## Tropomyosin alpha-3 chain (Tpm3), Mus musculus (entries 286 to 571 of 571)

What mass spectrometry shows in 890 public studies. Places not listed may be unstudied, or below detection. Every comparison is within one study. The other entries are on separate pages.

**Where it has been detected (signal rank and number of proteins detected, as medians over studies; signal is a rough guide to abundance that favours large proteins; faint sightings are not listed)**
* ascites	rank 510 of 1500 (2 studies, 490 to 530)
* retina	rank 900 of 4400 (11 studies, middle half 580 to 1400)
* prefrontal cortex	rank 1000 of 5600 (4 studies, 590 to 3800)
* brain interstitial fluid	rank 310 of 510 (1 study)
* gastric epithelial cells	rank 920 of 4400 (1 study)
* lens fiber cells	rank 680 of 2300 (1 study)
* lymph node fibroblastic reticular cells	rank 750 of 2800 (1 study)
* osteoclasts	rank 850 of 3400 (1 study)
* adipose tissue	rank 1200 of 6500 (1 study)
* embryo	rank 1100 of 5400 (2 studies, 120 to 2200)
* olfactory bulb	rank 1100 of 4800 (2 studies, 340 to 1800)
* colon epithelium (Mus musculus with Citrobacter rodentium)	rank 1200 of 6300 (1 study)
* seminal vesicle	rank 370 of 560 (1 study)
* intestinal crypt (Paneth cell-enriched)	rank 500 of 1000 (1 study)
* E0771 cells	rank 1200 of 6000 (1 study)
* spinal cord stem cell cultures	rank 1100 of 4900 (1 study)
* neural retina	rank 1300 of 6200 (2 studies, 480 to 2000)
* submandibular gland	rank 1000 of 3900 (1 study)
* lung tumor-derived cells	rank 700 of 1800 (1 study)
* 8-cell embryo	rank 1000 of 3900 (2 studies, 990 to 1100)
* CGR8 cells	rank 1300 of 6000 (1 study)
* subcutaneous adipose tissue	rank 1300 of 6200 (2 studies, 1200 to 1400)
* small mesenteric artery	rank 580 of 1100 (1 study)
* spermatogonia	rank 1400 of 5900 (2 studies, 490 to 2200)
* blood plasma	rank 620 of 1200 (4 studies, 210 to 960)
* muscle satellite cells	rank 960 of 2700 (1 study)
* round spermatids	rank 1500 of 6100 (2 studies, 880 to 2000)
* germinal vesicle oocytes	rank 1200 of 3800 (2 studies, 900 to 1400)
* pancreas	rank 1600 of 7000 (3 studies, 350 to 2200)
* feces	rank 620 of 990 (1 study)
* 4-cell embryo	rank 1300 of 3600 (2 studies, 1200 to 1300)
* sperm	rank 1400 of 4200 (3 studies, 1400 to 2900)
* neocortex	rank 1600 of 5100 (1 study)
* aortic root	rank 1100 of 2400 (1 study)
* KP-1 cells	rank 1500 of 3600 (1 study)
* kidney (Mus musculus with Mouse kidney parvovirus)	rank 1200 of 2100 (1 study)
* late 2-cell embryo	rank 1900 of 5200 (2 studies, 1400 to 2300)
* mixed forebrain culture	rank 1500 of 3300 (1 study)
* cortical thymic epithelial cells	rank 1500 of 2900 (1 study)
* primary neurons	rank 2600 of 9200 (1 study)
* right atrium	rank 2100 of 5500 (2 studies, 420 to 3700)
* 3T3-L1 adipocytes	rank 1500 of 3000 (1 study)
* late 1-cell embryo	rank 2000 of 5200 (2 studies, 1900 to 2200)
* liver sinusoidal endothelial cells	rank 2400 of 6500 (1 study)
* embryo head	rank 2600 of 7400 (1 study)
* alveolar type 2 cells	rank 1900 of 3700 (1 study)
* full-grown oocytes	rank 1800 of 3200 (2 studies, 560 to 2900)
* B16-F10 cells	rank 2700 of 7400 (1 study)
* KPK cells	rank 1900 of 3700 (1 study)
* MII oocytes	rank 2600 of 5200 (2 studies, 1700 to 3500)
* mini-oocytes	rank 2900 of 6000 (1 study)
* lymph node T cells	rank 3300 of 7000 (1 study)
* retinal progenitor cells	rank 2800 of 4700 (1 study)

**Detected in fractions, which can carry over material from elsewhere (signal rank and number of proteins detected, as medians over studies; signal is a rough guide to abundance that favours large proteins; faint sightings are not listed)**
* iKras PDAC cells, OOPS organic phase	rank 7 of 2600 (1 study)
* kidney, nuclear extract	rank 13 of 7200 (1 study)
* lung, nuclear extract	rank 16 of 7400 (1 study)
* cytotoxic T cells, culture medium	rank 13 of 1000 (1 study)
* small intestinal epithelial cells, cytosol	rank 32 of 4900 (1 study)
* small intestinal epithelial cells, membranes	rank 41 of 6400 (1 study)
* bone marrow, cytoplasm	rank 57 of 7300 (1 study)
* iKras PDAC cells, RNA-bound proteins (OOPS interface)	rank 40 of 2200 (1 study)
* 4T1 cells, extracellular vesicles	rank 31 of 1100 (1 study)
* C2C12 cells, nucleus	rank 72 of 5800 (1 study)
* RAW264.7 cells, extracellular vesicles	rank 31 of 930 (1 study)
* cortical cultures, culture medium (Mus musculus with Human alphaherpesvirus 1)	rank 52 of 2600 (1 study)
* pancreatic cancer cell lines, culture medium	rank 29 of 650 (1 study)
* cortical cultures, culture medium	rank 63 of 2500 (1 study)
* hepatocytes, culture medium	rank 47 of 1400 (1 study)
* liver, nuclear extract	rank 100 of 6500 (1 study)
* skeletal muscle, myofibrillar fraction	rank 45 of 1100 (1 study)
* E0771 LM2 cells, plasma membrane	rank 87 of 3300 (1 study)
* spinal cord, insoluble fraction	rank 94 of 3800 (1 study)
* skeletal muscle, insoluble fraction	rank 69 of 1800 (1 study)
* embryonic stem cells, acid-extracted histones	rank 27 of 260 (1 study)
* brain, RNA-bound proteins (XRNAX)	rank 44 of 670 (1 study)
* GT1-7 cells, mitochondria	rank 100 of 3400 (1 study)
* bone marrow-derived macrophages, culture medium	rank 60 of 1200 (1 study)
* T cells, extracellular vesicles	rank 44 of 620 (1 study)
* bone marrow neutrophils, neutrophil extracellular traps	rank 130 of 4600 (1 study)
* pancreatic cancer cells, culture medium	rank 100 of 2800 (1 study)
* mast cell intracellular traps, secretome	rank 43 of 440 (1 study)
* embryonic fibroblasts, culture medium	rank 96 of 2200 (2 studies, 41 to 150)
* T-cell blasts, T-cell immunological synaptosomes	rank 120 of 3300 (1 study)
* bone marrow neutrophils, neutrophil extracellular traps (Mus musculus with SFTS virus)	rank 140 of 4200 (1 study)
* gonadal white adipocytes, culture medium	rank 190 of 6900 (1 study)
* mast cells, secretome	rank 45 of 340 (1 study)
* astrocytes, culture medium	rank 150 of 3400 (1 study)
* heart, amyloid fibrils	rank 44 of 310 (1 study)
* MH-S cells, extracellular vesicles	rank 180 of 4300 (1 study)
* GT1-7 cells, light organelle pellet	rank 170 of 3500 (1 study)
* Melan-a cells, culture medium	rank 83 of 850 (1 study)
* T-cell blasts, exosomes	rank 170 of 3100 (1 study)
* Tm1 cells, culture medium	rank 97 of 940 (1 study)
* liver, extracellular matrix	rank 180 of 2800 (1 study)
* brain, synaptoneurosomes	rank 240 of 4300 (1 study)
* cerebral cortex, synaptoneurosomes	rank 270 of 5500 (2 studies, 260 to 270)
* mesothelial cells, cytosol	rank 240 of 4200 (1 study)
* C2C12 cells, cytoplasm	rank 300 of 6900 (1 study)
* hippocampus, soluble fraction	rank 140 of 1500 (1 study)
* bone marrow, membranes	rank 380 of 8500 (1 study)
* pancreas, soluble fraction	rank 260 of 4000 (1 study)
* cortical neurons, axons	rank 140 of 1100 (1 study)
* pluripotent stem cells, chromatin	rank 320 of 5600 (1 study)
* striatum, synaptosomes	rank 400 of 7800 (1 study)
* C2C12 myotubes, culture medium	rank 160 of 1200 (1 study)
* dental epithelium, nucleus	rank 210 of 2000 (1 study)
* Neuro-2a cells, insoluble fraction	rank 140 of 800 (1 study)
* stem cells, chromatin	rank 320 of 4300 (1 study)
* primary neurons, culture medium	rank 110 of 470 (1 study)
* cytotoxic T cells, extracellular vesicles	rank 200 of 1500 (1 study)
* cerebral cortex, cytosol	rank 460 of 8200 (1 study)
* MIN6 cells, culture medium	rank 170 of 1100 (1 study)
* liver, pericentric heterochromatin	rank 260 of 2100 (1 study)
* hippocampus, cytosol	rank 490 of 7800 (1 study)
* brain, synaptic vesicles	rank 320 of 3100 (1 study)
* sciatic nerve, myelin	rank 180 of 1000 (1 study)
* pancreas, extracellular matrix-enriched fraction	rank 210 of 1200 (1 study)
* embryonic fibroblasts, membranes	rank 360 of 3700 (1 study)
* RAW264.7 cells, culture medium	rank 160 of 680 (1 study)
* embryonic fibroblasts, cytoplasm	rank 280 of 2000 (1 study)
* 3T3-J2 fibroblasts, culture medium	rank 210 of 1100 (1 study)
* synaptosomes	rank 310 of 2300 (2 studies, 270 to 350)
* cancer-associated fibroblasts, culture medium	rank 390 of 3400 (1 study)
* Renca cells, extracellular vesicles	rank 200 of 840 (1 study)
* hepatic stellate cells, membranes	rank 420 of 3900 (1 study)
* brain, mitochondria	rank 360 of 2700 (2 studies, 310 to 420)
* embryonic stem cells, cytosol	rank 400 of 3300 (1 study)
* gastrocnemius muscle, soluble fraction	rank 470 of 4300 (1 study)
* embryonic stem cells, nucleus	rank 470 of 4200 (3 studies, 360 to 650)
* epiblast stem cells, chromatin	rank 470 of 4000 (1 study)
* heart, membranes	rank 460 of 3800 (2 studies, 220 to 700)
* tail tendon, high salt/SDS extract	rank 260 of 1100 (1 study)
* Neuro-2a cells, soluble fraction	rank 280 of 1300 (1 study)
* cerebral cortex, synaptic membranes	rank 270 of 1100 (1 study)
* blood serum, VLDL	rank 250 of 960 (1 study)
* RAW264.7 cells, phagosomes	rank 430 of 2800 (1 study)
* cerebellar neurons, axons	rank 280 of 1100 (1 study)
* intestinal organoids, mitochondria	rank 430 of 2700 (1 study)
* embryonic stem cells, nuclear extract	rank 490 of 3200 (2 studies, 390 to 580)
* hippocampus, FACS-sorted mossy fiber synaptosomes	rank 440 of 2400 (1 study)
* brain, synaptosomes	rank 380 of 1800 (1 study)
* lung, insoluble fraction	rank 400 of 2000 (1 study)
* induced regulatory T cells, cell surface	rank 440 of 2400 (1 study)
* hippocampus, synaptosomes	rank 580 of 3900 (6 studies, 190 to 880)
* early differentiated embryonic stem cells, chromatin	rank 630 of 4200 (1 study)
* cultured cancer cell lines, extracellular vesicles	rank 360 of 1400 (1 study)
* splenic dendritic cells, intracellular compartment	rank 380 of 1500 (1 study)
* lung, extracellular vesicles	rank 520 of 2600 (1 study)
* hippocampus, P2 membrane fraction	rank 540 of 2900 (1 study)
* inferior colliculus, synaptosome-enriched P2 fraction	rank 740 of 4700 (1 study)
* heart left ventricle, soluble fraction	rank 680 of 3800 (1 study)
* embryonic stem cells, mitotic chromosomes	rank 620 of 3100 (1 study)
* lung, soluble fraction	rank 490 of 1900 (1 study)
* primary hepatocytes, culture medium	rank 610 of 2900 (1 study)
* cerebral cortex, synaptosomes	rank 910 of 6400 (2 studies, 680 to 1100)
* hippocampus, synaptic membranes	rank 640 of 2900 (1 study)
* MC38 cells, culture medium	rank 510 of 1800 (1 study)
* bone marrow-derived dendritic cells, phagosomes	rank 590 of 2300 (1 study)
* embryonic stem cells, chromatin	rank 830 of 4200 (3 studies, 460 to 1700)
* frontal cortex, synaptosomes	rank 740 of 3100 (1 study)
* brain, nucleus	rank 730 of 3100 (1 study)
* brain, pericentric heterochromatin	rank 710 of 2800 (1 study)
* brain endothelial cells, extracellular vesicles	rank 950 of 4900 (1 study)
* hepatic stellate cells, cytosol	rank 760 of 3100 (1 study)
* mesothelial cells, membranes	rank 1100 of 6000 (1 study)
* cerebellum, synaptic membranes	rank 760 of 3000 (1 study)
* liver, cytoplasm	rank 1100 of 6600 (1 study)
* skeletal muscle, soluble fraction	rank 780 of 3100 (1 study)
* striatum synaptosomes, synaptosomes	rank 760 of 2500 (1 study)
* prefrontal cortex, synaptic membranes	rank 830 of 3100 (1 study)
* J774 macrophages, light membranes	rank 850 of 3100 (1 study)
* liver, membranes	rank 910 of 3500 (1 study)
* dermal microvascular endothelial cells, extracellular vesicles	rank 920 of 3300 (1 study)
* brain microvessels, microvascular fragments	rank 1700 of 9100 (1 study)
* brain and spinal cord, myelin	rank 1200 of 4400 (1 study)

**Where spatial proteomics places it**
* actin cytoskeleton	kidney, liver, tibialis anterior muscle, E14TG2a cells

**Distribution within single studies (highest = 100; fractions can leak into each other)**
* blastocyst 100, morula 16, germinal vesicle oocytes 12, 8-cell embryo 7
* mesangial cells 100, glomerular endothelial cells 27, podocytes 20
* skeletal muscle 100, lung 29, telencephalon 29, spleen 29, down to kidney 21
* kidney 100, liver 50, brain 44
* thymus 100, spleen 65, lung 58, kidney 7
* blastocyst 100, morula 57, 8-cell embryo 38, 4-cell embryo 31, down to late 1-cell embryo 19
* skeletal muscle 100, muscle-tendon junction 95, tendon 26
* cultured microglia 100, microglia 79, BV-2 cells 39
* brain 100, kidney 51, liver 22
* kidney 100, stomach 69, large intestine 65, small intestine 60, down to spleen 13
* sciatic nerve 100, paw skin 72, dorsal root ganglion 39, dorsal spinal cord 20
* fractions of neural stem cells: cytosol 100, whole 59, nucleus 28
* fractions of 4T1 cells: large extracellular vesicles 100, 2800 g pellet 89, blebbisomes 69, motile vesicles 39, down to small extracellular vesicles 11

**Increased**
* smooth muscle Srf knockout vs Cre-negative control [whole aorta of Srf-floxed mice treated with tamoxifen]: 2.6x (n=6)
* rapamycin vs no rapamycin, both with anti-IgM + anti-CD40 + IL-4 [primary B cells from mouse lymph nodes, activated in culture]: 1.7x (n=3)
* midostaurin (100 nM, 24 h) vs untreated [subcellular fractions of mouse Ba/F3 cells expressing FLT3-ITD in the juxtamembrane domain]: 1.8x (n=3)
* blastocyst vs full-grown oocyte [blastocysts from C57BL/6J female x PWK/PhJ male mice, cultured in vitro from 8-cell embryos vs full-grown oocytes of C57BL/6J female mice]: 4.9x (n=2)
* sorafenib vs DMSO [C2C12 mouse myotubes]: 1.6x (n=3)
* DSS colitis day 10 vs healthy [decellularized extracellular matrix of colon from mice]: 1.8x (n=5)
* 4 weeks high-fat diet then 4 weeks chow vs 8 weeks regular chow [epididymal visceral white adipose tissue of mice]: 2.1x (n=5)
* microgravity vs artificial 1 g, both during spaceflight [femoral diaphysis of C57BL/6J mice flown on the International Space Station]: 5x (n=5)
* COX10 knockout vs wild type [gastrocnemius muscle of adult male mice]: 4.6x (n=3)
* medium from Atg7 knockout adipocytes vs medium from wild type adipocytes, both on high-fat diet [medium conditioned for 24 h by gonadal white adipose tissue adipocytes from high-fat-diet-fed mice]: 2.2x (n=4)
* day 4 neutrophils vs day 0 progenitors, control cells [neutrophils differentiated from mouse Hoxb8 cells for 4 days vs mouse Hoxb8 cell-derived progenitors, before differentiation]: 1.5x (n=3)
* wild-type Citrobacter rodentium infection vs uninfected [intestinal epithelial cells isolated from the colon of mice]: 1.3x (n=2)
* unilateral ureteral obstruction vs sham operation [kidney of adult mice]: 2.2x (n=5)
* NRF1 knockout vs control [liver of adult C57BL/6 mice]: 1.7x (n=12)
* hepatocyte Tsc1 knockout with RagA GTP vs wild type [livers of adult female mice after 24 h fasting]: 1.5x (n=4)
* hepatocyte-specific Atg7 knockout vs control [cytoplasmic fraction of livers from 3-month-old C57BL/6 mice]: 1.8x
* hepatocyte Atg7 knockout with p62 S351A vs control [cytoplasmic fraction of livers from 3-month-old C57BL/6 mice]: 1.6x
* IgE and IL-33 vs untreated [cultured primary mouse mast cells]: 1.6x (n=4)
* IL-4 and IL-33 vs untreated [cultured primary mouse mast cells]: 1.6x (n=4)
* 4F mini-oocytes (day 21) vs in vivo fully grown oocytes [oocyte-like cells (mini-oocytes) induced in culture from mouse embryonic stem cells vs fully grown oocytes collected from ovaries of mice]: 1.7x (n=3)
* 8F mini-oocytes (day 21) vs in vivo fully grown oocytes [oocyte-like cells (mini-oocytes) induced in culture from mouse embryonic stem cells vs fully grown oocytes collected from ovaries of mice]: 2.7x (n=3)
* P0 vs E17 [neocortex lysate of CD-1 mice]: 1.8x (n=3)
* postnatal day 10 vs day 5 [oocytes isolated from mouse ovaries]: 1.5x (n=6)
* postnatal day 15 vs day 10 [oocytes isolated from mouse ovaries]: 5.5x (n=6)
* AdipoR1 knockout vs wild type [neural retina of mice]: 1.6x (n=6)
* rd10 retinal degeneration vs wild type [retinas of young adult C57BL/6J mice raised in the dark until P28 then in cyclic light]: 1.9x (n=6)
* Pkp2 conditional knockout vs control [right ventricle of mice]: 1.8x (n=5)
* high-fat diet, L-NAME and chronic hypoxia vs standard chow diet [right ventricle of adult mice]: 1.8x (n=4)
* chronic hypoxia added to high-fat diet and L-NAME vs high-fat diet and L-NAME alone [right ventricle of adult mice]: 1.8x (n=5)
* round spermatids vs late diplotene spermatocytes [sorted male germ cells from mouse testis]: 9.5x (n=3)
* imiquimod with vehicle gel vs vehicle gel only [back skin of adult mice]: 1.6x (n=6)
* 4 weeks vs 1 week of age [spleen of C57BL/6J mice]: 1.6x (n=10)
* smooth muscle-specific LRP1 knockout vs wild type [superior mesenteric artery of 14-week-old mice]: 2.2x (n=4)
* human aromatase overexpression (AROM+) vs wild type [testis of 11-month-old male mice]: 2.1x (n=3)
* NHWD870 (4 mg/kg, 3 weeks) vs untreated [testis of six-week-old male C57 mice]: 1.6x (n=3)

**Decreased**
* LPS + IL-4 stimulation vs naive [primary B cells from mouse lymph nodes, activated in culture]: 1.8x (n=3)
* anti-CD40 + IL-4 (40 h) vs naive [B cells purified from lymph nodes of adult C57BL/6 mice]: 1.6x (n=3)
* anti-IgM + anti-CD40 (40 h) vs naive [B cells purified from lymph nodes of adult C57BL/6 mice]: 1.6x (n=3)
* anti-IgM + anti-CD40 + IL-4 (40 h) vs naive [B cells purified from lymph nodes of adult C57BL/6 mice]: 1.5x (n=3)
* quizartinib (24 h) vs untreated [mouse Ba/F3 cells expressing FLT3-ITD with the insertion in the juxtamembrane domain]: 1.5x (n=4)
* CD3/CD28 stimulation for 48 h vs not stimulated, Foxk1 knockout [CD8+ T cells from wild-type mice]: 1.8x (n=4)
* DSS colitis day 80 vs healthy [decellularized extracellular matrix of colon from mice]: 2.1x (n=5)
* ZNG1 mutant vs wild type, both with Beng50 [cultured mouse cells with mutant ZNG1 vs cultured mouse cells with wild-type ZNG1]: 1.7x (n=4)
* Ssbp1 knockout vs control [ultrapure mitochondria isolated from hearts of 17-week-old mice]: 4.7x (n=5)
* cardiac-specific Cox10 knockout vs wild type [heart of young mice]: 1.3x (n=5)
* Slc33a1 knockout with empty vector vs Slc33a1 cDNA add-back [Slc33a1 knockout KPK mouse lung cancer cells]: 1.4x (n=3)
* osmotic stress (sucrose 450 mosm/L, 24 h) vs control medium, both Bpgm knockdown [mouse embryonic fibroblast (MEF) cells]: 1.6x (n=5)
* APP NL-G-F knock-in vs wild type, 12 months old [CD11b-positive microglia isolated from cerebrum of mice]: 2x (n=3)
* metaphase I vs germinal vesicle stage [fully grown oocytes of adult mice]: 5.6x (n=2)
* zileuton vs vehicle gel, both with imiquimod [back skin of adult mice]: 1.8x (n=6)
* cligosiban vs vehicle gel, both with imiquimod [back skin of adult mice]: 1.6x (n=6)
* zygotene vs leptotene spermatocytes [sorted male germ cells from mouse testis]: 2.4x (n=3)
* early pachytene vs zygotene spermatocytes [sorted male germ cells from mouse testis]: 2x (n=3)

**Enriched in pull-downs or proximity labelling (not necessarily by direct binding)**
* GFP-Eps8 pull-down vs GFP alone, both treated with 50 µM CK-666 for 1 h [anti-GFP pull-downs from mouse CAD cells]: 4.4x (n=5)
* alpha-adducin pull-down vs control IgG [co-immunoprecipitates from cultured mouse hippocampal neurons (DIV 20)]: quantified only in adducin bait (n=2)
* V5-ETV1 anti-V5 pull-down vs V5 peptide-competed control [anti-V5 immunoprecipitates from mouse embryonic fibroblasts expressing V5-tagged ETV1]: 2.4x (n=2)
* anti-GR pull-down vs IgG pull-down, in wild-type cells [anti-GR ChIP pull-downs from mouse embryonic fibroblasts]: 2x (n=3)
* EU-labelled vs no-EU control, 0 h of NANOG degradation [EU-RNA click-chemistry pull-downs from mouse embryonic stem cells]: 3.4x (n=3)
* EU-labelled vs no-EU control, 2 h of NANOG degradation [EU-RNA click-chemistry pull-downs from mouse embryonic stem cells]: 3.1x (n=3)
* anti-SPOCD1 IP from K464A mutant testes vs control rabbit serum IP [immunoprecipitates from E16.5 foetal testes of mice]: quantified only in SPOCD1 IP K464A (n=3)
* HDAC6 pull-down in wild-type vs HDAC6 knockout cells, both treated with cytochalasin D [anti-HDAC6 pull-downs from mouse fibroblast cells]: 14x (n=3)
* HDAC6 pull-down in wild-type vs HDAC6 knockout cells, both unstressed [anti-HDAC6 pull-downs from mouse fibroblast cells]: 2.2x (n=3)
* EGFP-Fis1 pull-down vs EGFP-OMP25 pull-down [anti-GFP pull-downs from mouse fibroblasts expressing EGFP-tagged bait]: 4.2x (n=3)
* TRIB3-tGFP pull-down vs tGFP alone [TurboGFP-Trap pull-downs from mouse IBA brown pre-adipocyte cells with doxycycline-inducible tGFP constructs]: 2.2x (n=3)
* GR ChIP vs IgG ChIP, high-fat diet [anti-GR chromatin pull-downs from liver of mice on a high-fat diet vs anti-IgG chromatin pull-downs from liver of mice on a high-fat diet]: 2.1x (n=3)
* APEX2-CCNF biotinylation with biotin-phenol vs without biotin-phenol [streptavidin pull-downs from mouse N2a cells stably expressing myc-APEX2-CCNF]: 12x (n=3)
* 3XFLAG-YAP pull-down vs 3XFLAG-Ruby pull-down [anti-FLAG pull-downs from conditionally immortalized mouse podocytes (hsMPs) expressing 3XFLAG-tagged protein]: 7.4x (n=5)
* 3XFLAG-TAZ pull-down vs 3XFLAG-Ruby pull-down [anti-FLAG pull-downs from conditionally immortalized mouse podocytes (hsMPs) expressing 3XFLAG-tagged protein]: 13x (n=5)

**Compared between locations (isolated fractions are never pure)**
* MoVes vs small EVs [extracellular vesicles from mouse 4T1 breast cancer cells]: 4.2x higher (n=3)
* MoVes vs large EVs [extracellular vesicles from mouse 4T1 breast cancer cells]: 3x lower (n=3)
* MDVs vs parental mitochondria, PINK1 wild-type [Mus musculus brain]: 3x higher (n=3)
* MDVs vs parental mitochondria, PINK1 knockout [Mus musculus brain]: 3.3x higher (n=3)
* dorsal spinal cord vs dorsal root ganglia [Mus musculus]: 1.9x lower (n=6)
* heart vs skeletal muscle [Mus musculus]: 3.3x lower (n=4)
* kidney vs brain [Mus musculus]: 2.2x higher (n=2)
* kidney vs brain [Mus musculus]: 2x lower (n=2)
* kidney vs liver, ZT4 [Mus musculus nuclear extract]: 3.5x higher (n=3)
* kidney vs liver, ZT7 [Mus musculus nuclear extract]: 3x higher (n=3)
* left atrium vs left ventricle [heart tissue of mice]: 1.5x lower (n=3)
* liver vs brain [Mus musculus]: 4.5x lower (n=2)
* lung vs kidney [Mus musculus]: 7.7x higher (n=3)
* lung vs liver [Mus musculus membranes]: 2.3x higher (n=3)
* lung vs liver, ZT7 [Mus musculus nuclear extract]: 3.3x higher (n=3)
* lung vs liver, ZT10 [Mus musculus nuclear extract]: 4.5x higher (n=3)
* mesangial cells vs endothelial cells [Mus musculus]: 3.7x higher (n=5)
* nucleus vs whole cell input [mouse neural stem cells]: 2.1x lower (n=4)
* nucleus vs cytosol [mouse neural stem cells]: 3.7x lower (n=4)
* preCFU-E vs preMegE, both wild type [Mus musculus]: 1.7x lower (n=3)
* type IIa vs type I fibers [myosin-heavy-chain-immunolabeled, laser-microdissected skeletal muscle fibers from soleus and tibialis anterior of wild-type mice]: 2.6x lower (n=13)
* type IIb vs type I fibers [myosin-heavy-chain-immunolabeled, laser-microdissected skeletal muscle fibers from soleus and tibialis anterior of wild-type mice]: 6x lower (n=15)
* type IIx vs type I fibers [myosin-heavy-chain-immunolabeled, laser-microdissected skeletal muscle fibers from soleus and tibialis anterior of wild-type mice]: 4.7x lower (n=13)
* TIS vs parental cell lysate [Mus musculus T-cell blasts]: 3x higher (n=3)
* exosomes vs parental cell lysate [Mus musculus T-cell blasts]: 2.5x higher (n=3)
* TIS vs parental cell lysate [Mus musculus T-cell blasts]: 2.8x higher (n=3)
* tendon vs central muscle [soleus muscle of mice, dissected into parts]: 3.9x lower (n=4)
* tendon vs muscle-tendon junction [soleus muscle of mice, dissected into parts]: 3.8x lower (n=4)

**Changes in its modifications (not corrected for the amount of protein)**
* S88 phosphorylation (P21107): dexamethasone vs untreated, both insulin-stimulated [mouse 3T3-L1 adipocytes differentiated in culture]: 2.4x lower (n=4)